Intraflagellar transport protein 122 homolog (Ift122), Mus musculus

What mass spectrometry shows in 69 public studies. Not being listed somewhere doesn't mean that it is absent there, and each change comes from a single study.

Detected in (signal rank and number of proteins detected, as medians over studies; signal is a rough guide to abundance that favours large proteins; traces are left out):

round spermatids; #400 of 6100 (2 studies, 290 to 520)
testis; #700 of 5500 (8 studies, middle half 440 to 1300)
forebrain; #1900 of 7600 (1 study)
B16-F10 cells; #2000 of 7400 (1 study)
neural progenitor cells; #1900 of 6300 (1 study)
alveolar type 2 cells; #1500 of 3700 (1 study)
cortical astrocytes; #2100 of 6500 (1 study)
spermatocytes; #2500 of 7000 (1 study)
natural killer cells; #2200 of 4600 (1 study)
spermatogonia; #3000 of 7300 (1 study)
astrocytes; #2900 of 6800 (2 studies, 2300 to 3500)
B16 cells; #2700 of 5600 (1 study)
primary myoblasts; #2900 of 6000 (1 study)
cerebral cortex; #3500 of 8600 (1 study)
podocytes; #3300 of 7400 (1 study)
nucleus pulposus; #2500 of 4300 (1 study)
pancreatic islets; #3500 of 8500 (2 studies, 2400 to 4700)
glomeruli; #4000 of 9700 (1 study)
NSC-34 cells; #3300 of 6300 (1 study)
cortical neurons; #2900 of 4900 (1 study)
retina; #3400 of 6500 (2 studies, 3000 to 3700)
brain endothelial cells; #3600 of 7200 (1 study)
sperm; #2900 of 4200 (1 study)
primary neurons; #4300 of 9200 (1 study)
muscle stem cells; #3900 of 6900 (1 study)
embryonic fibroblasts; #4200 of 7900 (2 studies, 4100 to 4300)
LLC cells; #3500 of 5500 (1 study)
N9 microglia; #3800 of 6300 (1 study)
spinal cord neural stem cells; #3700 of 5400 (1 study)
cancer-associated fibroblasts; #3700 of 5500 (1 study)
skin fibroblasts; #3700 of 5400 (1 study)
ML-1 cells; #4300 of 7100 (1 study)
kidney; #4300 of 6800 (5 studies, 2500 to 5600)
spinal cord stem cell cultures; #4600 of 7700 (1 study)
thalamus; #5000 of 8800 (1 study)
hippocampus; #4600 of 7300 (3 studies, 4400 to 4900)
brain; #4600 of 7300 (6 studies, 4000 to 4800)
anterior presomitic mesoderm; #4800 of 7500 (1 study)
posterior presomitic mesoderm; #4800 of 7400 (1 study)
MIN6 cells; #5200 of 8300 (1 study)
embryo head; #4900 of 7400 (1 study)
C2C12 cells; #4900 of 7200 (1 study)
lung; #5200 of 7900 (5 studies, 3200 to 5700)
somites; #5200 of 7500 (1 study)
thoracic aorta; #5400 of 7900 (1 study)
fibroblasts; #5400 of 7900 (1 study)
dorsal root ganglion; #5900 of 8800 (2 studies, 5300 to 6400)
liver; #6800 of 11000 (1 study)

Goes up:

quiescent primary lung fibroblasts from mice, grown to confluence in culture; 32 °C vs 37 °C, both in 350 mOsm/l medium: 1.5-fold (n=2)
sorted male germ cells from mouse testis; zygotene vs leptotene spermatocytes: 2-fold (n=3)
sorted male germ cells from mouse testis; early pachytene vs zygotene spermatocytes: 1.9-fold (n=3)

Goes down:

immortalized adult-derived mouse microglial (IMG) cells; LPS (24 h) vs untreated, in wild type cells: 1.6-fold (n=3)
testis of 11-month-old male mice; human aromatase overexpression (AROM+) vs wild type: 2-fold (n=3)
testis of six-week-old male C57 mice; NHWD870 (4 mg/kg, 3 weeks) vs untreated: 1.5-fold (n=3)

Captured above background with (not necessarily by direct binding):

immunoprecipitates from E11.5 mouse embryos; IFT140 pull-down vs GFP control pull-down, in wild-type embryos: 340-fold (n=6)
immunoprecipitates from E11.5 mouse embryos; IFT140 pull-down vs GFP control pull-down, in Wdr35 knockout embryos: 210-fold (n=6)

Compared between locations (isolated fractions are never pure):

Mus musculus; outer nuclear layer vs photoreceptor segments, in control mice: 2-fold higher (n=6)